== LSM4 U6 snRNA-associated Sm-like protein LSm4, Neurospora crassa ==

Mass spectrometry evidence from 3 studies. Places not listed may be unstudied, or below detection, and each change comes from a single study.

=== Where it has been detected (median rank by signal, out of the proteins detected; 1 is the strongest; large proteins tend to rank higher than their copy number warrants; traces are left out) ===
- cultured cells — no. 1500 of 3200 (2 studies, 1100 to 1900)
- mycelium — no. 1900 of 3600 (1 study)
- conidia — no. 2000 of 3600 (1 study)